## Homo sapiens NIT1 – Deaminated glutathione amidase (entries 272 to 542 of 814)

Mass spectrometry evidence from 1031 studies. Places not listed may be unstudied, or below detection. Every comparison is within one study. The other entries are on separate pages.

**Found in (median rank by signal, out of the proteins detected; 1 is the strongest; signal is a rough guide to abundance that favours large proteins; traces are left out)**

NCI-H660 cells [#2800 of 9500 (1 study)]
umbilical vein endothelial cells [#2200 of 6200 (2 studies, 1100 to 3300)]
SK-N-SH cells (Homo sapiens with Severe acute respiratory syndrome coronavirus 2) [#1900 of 4600 (1 study)]
THP-1 macrophages [#2000 of 4900 (7 studies, 1100 to 3100)]
anterior lens capsule [#2100 of 5500 (1 study)]
brain microvascular endothelial cells [#2000 of 4900 (5 studies, 2000 to 3500)]
naive B cells [#1600 of 3300 (2 studies, 1200 to 2100)]
MRC-5 cells (Homo sapiens with Simian adenovirus Y25 with Severe acute respiratory syndrome coronavirus 2) [#2200 of 5900 (1 study)]
peripheral blood leukemia cells [#2200 of 5600 (3 studies, 2100 to 2400)]
MAST109 cells [#2700 of 8700 (1 study)]
colorectal adenoma [#2100 of 5200 (2 studies, 1900 to 2200)]
myotubes [#2000 of 4800 (1 study)]
pericytes (Homo sapiens with Human immunodeficiency virus 1 with Severe acute respiratory syndrome coronavirus 2) [#2300 of 6500 (1 study)]
hepatic progenitor cells [#1700 of 3400 (1 study)]
skin [#1700 of 3600 (8 studies, middle half 1500 to 1900)]
BJ-5ta cells [#2300 of 6400 (1 study)]
pericytes (Homo sapiens with Severe acute respiratory syndrome coronavirus 2) [#2300 of 6500 (1 study)]
induced pluripotent stem cells [#2500 of 7700 (15 studies, middle half 2300 to 2800)]
midbrain organoids [#1900 of 4400 (2 studies, 1700 to 2100)]
LGG275 astrocytoma cells [#2100 of 5300 (1 study)]
carotid artery [#1400 of 2200 (1 study)]
blood outgrowth endothelial cells [#2700 of 8300 (1 study)]
dental pulp stem cells [#1900 of 4400 (1 study)]
bronchial epithelial cells [#2000 of 4600 (2 studies, 1900 to 2100)]
LM3 cells [#2100 of 5300 (1 study)]
A-498 cells [#2200 of 5300 (2 studies, 2100 to 2200)]
skeletal muscle myotubes [#1800 of 3600 (1 study)]
middle temporal gyrus [#1700 of 3200 (1 study)]
Ramos cells [#2200 of 5500 (4 studies, 1800 to 2500)]
Calu-3 cells [#2500 of 7400 (2 studies, 2400 to 2700)]
OVCAR-3 cells [#2700 of 8700 (2 studies, 2600 to 2800)]
amnion [#1400 of 2100 (1 study)]
pancreatic β-like cell spheroids [#1400 of 2400 (1 study)]
H1299 cells [#2500 of 7300 (3 studies, 1500 to 3500)]
U251 cells [#2400 of 6600 (2 studies, 1600 to 3200)]
aortic endothelial cells [#2800 of 8600 (1 study)]
SK-N-SH cells (Homo sapiens with West Nile virus) [#1700 of 3200 (1 study)]
paraganglioma [#1800 of 3500 (1 study)]
cerebellum [#1800 of 3500 (4 studies, 1500 to 1900)]
ovary [#1800 of 3600 (2 studies, 1500 to 2100)]
22Rv1 cells [#2100 of 5100 (9 studies, middle half 1900 to 2400)]
type 2 skeletal muscle fibers [#1300 of 1900 (1 study)]
placenta [#1500 of 2500 (1 study)]
parietal cortex [#1800 of 3700 (1 study)]
pelvis bone marrow [#2200 of 5500 (1 study)]
KURAMOCHI cells [#2100 of 5100 (1 study)]
lung tumor [#2100 of 4700 (5 studies, 1100 to 2400)]
bronchial epithelial cells (Homo sapiens with Severe acute respiratory syndrome-related coronavirus) [#2200 of 5400 (1 study)]
SK-MEL-28 cells [#3100 of 11000 (1 study)]
MFM223 and MDA-MB-231 cells [#2500 of 6900 (1 study)]
KM12SM cells [#2500 of 6700 (1 study)]
MDA-MB-468 cells [#2200 of 5400 (4 studies, 1500 to 3300)]
thymus [#1700 of 3100 (1 study)]
NT2-D1 cells [#2100 of 4800 (1 study)]
OE33 cells [#2100 of 4600 (2 studies, 1700 to 2400)]
meninges [#1600 of 2800 (2 studies, 1500 to 1700)]
A549 cells [#2500 of 6700 (22 studies, middle half 1800 to 2900)]
cortical neurons [#1400 of 2200 (1 study)]
mature monocyte-derived dendritic cells (Homo sapiens with human herpesvirus 2) [#1900 of 3800 (1 study)]
Mast97 cells [#2900 of 8700 (1 study)]
monocyte-derived mature dendritic cells (Homo sapiens with Human alphaherpesvirus 2) [#1900 of 3900 (1 study)]
bone marrow leukemic blasts [#1400 of 2200 (1 study)]
SK-N-SH cells [#1800 of 3300 (1 study)]
LPS141 cells [#2500 of 6600 (1 study)]
T cells [#1900 of 3700 (5 studies, 1600 to 3400)]
KCNR cells [#2900 of 8700 (1 study)]
neural stem cells [#2800 of 8400 (2 studies, 2000 to 3600)]
HBEC3-KT cells [#2100 of 4600 (1 study)]
proximal tubular epithelial cells [#2500 of 6400 (1 study)]
low-grade serous ovarian carcinoma cell lines [#2300 of 5500 (1 study)]
A375 cells [#2400 of 5900 (12 studies, middle half 1700 to 2900)]
kidney organoids [#1900 of 3800 (2 studies, 1500 to 2300)]
renal proximal tubular epithelial cells (Homo sapiens with BK polyomavirus) [#2700 of 7500 (1 study)]
SK-N-SH cells (Homo sapiens with Japanese encephalitis virus) [#1800 of 3200 (1 study)]
RKO cells [#2600 of 7000 (5 studies, 580 to 3500)]
tumor interstitial fluid [#1500 of 2200 (1 study)]
HepAD38 cells [#2100 of 4400 (1 study)]
Ewing sarcoma cells [#2700 of 7300 (1 study)]
iPSC-derived neural cells [#2800 of 8300 (1 study)]
tonsil [#2200 of 5000 (1 study)]
trigeminal ganglion [#1500 of 2300 (1 study)]
mature monocyte-derived dendritic cells [#1900 of 3800 (1 study)]
urothelial cells (Homo sapiens with BK polyomavirus) [#2700 of 7500 (1 study)]
Panc-1 cells [#2500 of 6600 (3 studies, 2500 to 3200)]
LS180 cells [#3300 of 11000 (1 study)]
monocyte-derived mature dendritic cells [#2000 of 3900 (1 study)]
Ishikawa cells [#2000 of 3900 (1 study)]
dorsolateral prefrontal cortex [#1700 of 2800 (1 study)]
monocytes (Homo sapiens with Zika virus) [#1700 of 2800 (1 study)]
BT40 cells [#2200 of 4600 (1 study)]
HEL cells [#2300 of 5500 (1 study)]
oral squamous cell carcinoma [#2100 of 4600 (1 study)]
granulosa cells [#2200 of 4600 (3 studies, 1500 to 2300)]
Hs 766T cells [#1700 of 2700 (1 study)]
pancreatic cancer cell lines [#1900 of 3500 (1 study)]
GAMG cells [#2700 of 7000 (2 studies, 2300 to 3000)]
HEK293T cells [#2400 of 5800 (33 studies, middle half 1900 to 3000)]
sensorimotor cortex [#1800 of 3200 (1 study)]
A549 cells (Homo sapiens with Simian adenovirus Y25 with Severe acute respiratory syndrome coronavirus 2) [#2600 of 6400 (1 study)]
bronchial epithelial cells (Homo sapiens with Severe acute respiratory syndrome coronavirus 2) [#2400 of 5400 (1 study)]
renal proximal tubular epithelial cells [#2800 of 7500 (1 study)]
RD cells [#2800 of 7700 (2 studies, 2500 to 3200)]
monocytes [#1700 of 2800 (3 studies, 1500 to 2100)]
CD3+ T cells [#1800 of 3100 (1 study)]
pelvis [#2400 of 5400 (1 study)]
skin fibroblasts [#2200 of 4500 (6 studies, 970 to 2400)]
keratinocytes [#2100 of 4100 (6 studies, 1600 to 2600)]
ascending colon [#1500 of 2300 (1 study)]
HepG2 cells [#2700 of 7000 (16 studies, middle half 2400 to 3300)]
OE19 cells [#1900 of 3200 (1 study)]
vertebra [#2500 of 5700 (1 study)]
soleus muscle [#2200 of 4700 (2 studies, 2200 to 2300)]
prostate cancer cells [#3000 of 8400 (2 studies, 1700 to 4300)]
activated CD4+ T cells [#1900 of 3400 (1 study)]
1321N1 cells [#3400 of 11000 (1 study)]
pancreatic ductal adenocarcinoma xenograft (Homo sapiens with Mus musculus) [#1700 of 2800 (1 study)]
AMO-1 cells [#2400 of 5300 (1 study)]
A549-ACE2 cells (Homo sapiens with Severe acute respiratory syndrome-related coronavirus) [#2500 of 5700 (1 study)]
peripheral blood AML blasts [#2400 of 5500 (1 study)]
UPMD2 cells [#1800 of 3200 (1 study)]
high-grade glioma [#2200 of 4600 (1 study)]
PC-3 cells [#2900 of 7500 (5 studies, 2200 to 3700)]
OV231 cells [#2800 of 7200 (1 study)]
pancreatic neuroendocrine neoplasm [#2800 of 7000 (1 study)]
OVSAHO cells [#2300 of 5000 (1 study)]
low-density neutrophils [#1900 of 3200 (1 study)]
iPS cells [#2100 of 3800 (4 studies, 1800 to 3600)]
HaCaT cells [#2800 of 7100 (4 studies, 1900 to 3700)]
Caco-2 cells (Homo sapiens with Severe acute respiratory syndrome coronavirus 2) [#2400 of 5100 (4 studies, 1500 to 2900)]
H4 cells [#2400 of 5100 (1 study)]
HEK293A cells [#2200 of 4400 (1 study)]
ARPE-19 cells [#2700 of 6600 (2 studies, 1500 to 3900)]
PL45 cells [#1700 of 2500 (1 study)]
CD4+CCR6+ T cells [#2400 of 5000 (1 study)]
CD4+ CAR-T cells [#2400 of 5100 (1 study)]
mesenchymal stem cells [#2500 of 5400 (2 studies, 2100 to 2800)]
QH cells [#2000 of 3500 (1 study)]
UPMM2 cells [#1800 of 3000 (1 study)]
CD8+ T cells [#1700 of 2600 (3 studies, 1400 to 1900)]
myoblasts [#1900 of 3400 (1 study)]
monocyte-derived mature dendritic cells (Homo sapiens with Human alphaherpesvirus 1) [#2100 of 3900 (1 study)]
H9 embryonic stem cells [#2300 of 4600 (1 study)]
HPNE cells [#2400 of 4900 (1 study)]
CD8+ CAR-T cells [#2700 of 6400 (1 study)]
urothelial cells [#2900 of 7500 (1 study)]
HCT116 cells [#2600 of 6000 (22 studies, middle half 2400 to 3200)]
H460 cells [#2700 of 6500 (1 study)]
ovarian carcinoma [#2200 of 4400 (1 study)]
hepatocyte-like cells [#1900 of 3300 (1 study)]
PSN1 cells [#3200 of 8900 (1 study)]
cancer-associated fibroblasts [#2800 of 6700 (2 studies, 1500 to 4100)]
SeAx cells [#2000 of 3500 (1 study)]
MM.1S cells [#2700 of 6400 (6 studies, 1700 to 4700)]
urinary bladder [#2300 of 4600 (1 study)]
HMy2.C1R cells [#3000 of 7700 (1 study)]
brown adipocytes [#1900 of 3100 (1 study)]
HEK293 cells [#2900 of 7100 (29 studies, middle half 2300 to 3600)]
pancreatic cancer cells [#2900 of 7000 (2 studies, 2500 to 3300)]
pleura [#2600 of 5500 (1 study)]
ChiPS4 cells [#2100 of 3900 (1 study)]
MV4-11 cells [#2900 of 7000 (4 studies, 2700 to 3800)]
synovial membrane [#2900 of 7000 (1 study)]
kidney tubulointerstitium [#2800 of 6800 (1 study)]
mature monocyte-derived dendritic cells (Homo sapiens with human herpesvirus 1) [#2100 of 3800 (1 study)]
Caki-2 cells [#2000 of 3300 (1 study)]
U2OS cells [#2800 of 6400 (13 studies, middle half 2100 to 3300)]
BT-549 cells [#2700 of 5900 (4 studies, 1300 to 3200)]
conventional CD4+ T cells [#1900 of 3000 (1 study)]
GSC456 glioblastoma stem cells [#2900 of 7000 (1 study)]
bone marrow plasma cells [#2400 of 4900 (2 studies, 2000 to 2900)]
BT-20 cells [#2700 of 6000 (2 studies, 1900 to 3600)]
HUVEC [#2800 of 6500 (5 studies, 2800 to 4500)]
prostate tumor orthograft (Homo sapiens with Mus musculus) [#1800 of 2700 (1 study)]
EGI-1 cells [#2700 of 5800 (1 study)]
gingival fibroblasts (Homo sapiens with Human alphaherpesvirus 1) [#2500 of 5200 (1 study)]
Tig120 fibroblasts [#2100 of 3500 (1 study)]
regulatory T cells [#1900 of 3100 (1 study)]
UPMM3 cells [#2000 of 3200 (1 study)]
HSMM-C3 cells [#2300 of 4100 (1 study)]
iPSC-derived retinal pigment epithelium [#3100 of 7600 (1 study)]
myoblasts (Homo sapiens with Zika virus) [#2000 of 3300 (1 study)]
A375R cells [#2600 of 5600 (1 study)]
MDA-MB-231 cells [#2700 of 5800 (20 studies, middle half 2000 to 3300)]
HT-29 cells [#3200 of 8300 (4 studies, 2500 to 3800)]
D283 Med cells [#3500 of 9600 (1 study)]
honeycomb cyst airway [#2100 of 3500 (1 study)]
DKFZ-BT40 cells [#2700 of 5600 (1 study)]
SK-OV-3 cells [#2500 of 4800 (3 studies, 1800 to 3000)]
pluripotent stem cells [#2700 of 5600 (1 study)]
ovarian clear cell carcinoma cells [#2800 of 6100 (1 study)]
valve interstitial cells [#3100 of 7600 (1 study)]
small airway [#1800 of 2600 (1 study)]
astrocytes [#2300 of 4000 (3 studies, 1500 to 3100)]
MelJuSo cells [#2900 of 6700 (1 study)]
LN-229 cells [#1900 of 2900 (1 study)]
iPSC-derived endothelial cells [#3000 of 6700 (1 study)]
DLD-1 cells [#2500 of 4600 (5 studies, 1600 to 3000)]
SK-BR-3 cells [#2400 of 4500 (2 studies, 1800 to 3000)]
THP-1 macrophages (Homo sapiens with Vaccinia virus) [#3100 of 7200 (1 study)]
HEL92.1.7 cells [#2800 of 5800 (1 study)]
differentiated neural progenitor cells [#2800 of 5900 (1 study)]
coronary artery smooth muscle cells [#2200 of 3600 (2 studies, 2100 to 2300)]
mesangial cells [#3000 of 6800 (1 study)]
frontal lobe [#2000 of 2900 (1 study)]
hepatic stellate cells [#2900 of 6400 (1 study)]
Patu-T cells [#1900 of 2800 (1 study)]
fibroblasts [#3000 of 6800 (5 studies, 1300 to 4300)]
intermediate monocytes [#2400 of 4100 (1 study)]
embryonic stem cells [#3300 of 8100 (4 studies, 1800 to 4000)]
Expi293F cells [#2100 of 3400 (1 study)]
KM12C cells [#3000 of 6800 (1 study)]
ACHN cells [#2200 of 3400 (1 study)]
92-1 cells [#2000 of 2900 (1 study)]
RS4;11 cells [#2800 of 5800 (1 study)]
embryoid bodies [#3100 of 7200 (1 study)]
AC16 cells [#3000 of 6500 (2 studies, 2900 to 3100)]
cardiac microtissue [#2100 of 3300 (1 study)]
SU.86.86 cells [#3300 of 7900 (1 study)]
SNU-387 cells [#3000 of 6300 (2 studies, 2600 to 3400)]
PNT1A cells [#2700 of 5300 (1 study)]
A549-hACE2 cells [#3100 of 6700 (1 study)]
HUVEC-CS cells [#2900 of 5900 (1 study)]
A549-hACE2 cells (Homo sapiens with Severe acute respiratory syndrome coronavirus 2) [#3100 of 6700 (1 study)]
HCT-15 cells [#2900 of 5900 (2 studies, 2800 to 3000)]
liver sinusoidal endothelial cells [#3100 of 6800 (1 study)]
skin-derived mast cells [#2400 of 4100 (1 study)]
EA.hy926 cells [#3400 of 7900 (2 studies, 3300 to 3500)]
HT-1080 cells [#2700 of 5000 (5 studies, 1400 to 4900)]
A549-ACE2 cells (Homo sapiens with Severe acute respiratory syndrome coronavirus 2) [#2900 of 5700 (3 studies, 2500 to 3100)]
DAOY cells [#3200 of 7000 (1 study)]
nasal mucosa [#2400 of 4000 (1 study)]
THP-1 cells [#2700 of 4800 (14 studies, middle half 1800 to 2800)]
bronchoalveolar lavage fluid [#2200 of 3200 (2 studies, 1200 to 3100)]
SW620 cells [#3200 of 6800 (3 studies, 1300 to 3600)]
LX-2 cells [#3300 of 7300 (2 studies, 1700 to 4900)]
acute myeloid leukemia cells [#2500 of 4300 (1 study)]
K562 cells [#3100 of 6500 (18 studies, middle half 2600 to 3500)]
A549 cells (Homo sapiens with Severe acute respiratory syndrome coronavirus 2) [#2600 of 4500 (3 studies, 2300 to 3000)]
NIH:OVCAR-3 cells [#2700 of 4900 (1 study)]
giant cell tumor of bone cells [#3300 of 7000 (1 study)]
luminal progenitor cells [#3000 of 5800 (1 study)]
DKFZ-BT66 cells [#3000 of 5700 (1 study)]
A549-ACE2 cells [#3000 of 5700 (3 studies, 2500 to 3200)]
OCI-AML3 cells [#2800 of 5100 (2 studies, 2500 to 3100)]
Huh7 cells (Homo sapiens with SARS coronavirus) [#3200 of 6500 (1 study)]
bladder cancer cell lines [#2700 of 4900 (1 study)]
urothelial tumor cells [#2400 of 3700 (1 study)]
CD34+ bone marrow cells [#2500 of 4100 (1 study)]
HPAC cells [#3100 of 6100 (1 study)]
Ewing sarcoma xenograft tumors (Homo sapiens with Mus musculus) [#3000 of 5600 (1 study)]
Hs 578T cells [#3000 of 5600 (2 studies, 2100 to 3800)]
COR-L24 cells [#3700 of 8500 (1 study)]
cholangiocytes [#3400 of 7500 (1 study)]
KG-1a cells [#3100 of 6000 (1 study)]
endometrium [#2500 of 4000 (1 study)]
Panc 10.05 cells [#3000 of 5500 (1 study)]
HCC1937 cells [#2600 of 4100 (1 study)]
colon cancer cells [#3200 of 6100 (1 study)]
meibomian gland carcinoma cells [#2500 of 3800 (1 study)]
EBC-1 cells [#3400 of 7100 (1 study)]
SK-MEL-147 cells [#3600 of 8000 (1 study)]
NLF cells [#2400 of 3600 (1 study)]
SKM-1 cells [#3200 of 6000 (1 study)]
A549 cells (Homo sapiens with Human adenovirus C serotype 5) [#3100 of 5600 (1 study)]
SK-HEP-1 cells [#2500 of 3600 (1 study)]
VL-17A cells [#3200 of 6100 (1 study)]
iPSC-derived cardiomyocyte differentiation culture [#2700 of 4400 (1 study)]
PL-21 cells [#3100 of 5700 (1 study)]
HFFF-TERT fibroblasts (Homo sapiens with Human betaherpesvirus 5) [#3700 of 7800 (1 study)]
dermal lymphatic endothelial cells [#2800 of 4600 (1 study)]
A431 cells [#3700 of 7900 (3 studies, 1500 to 3700)]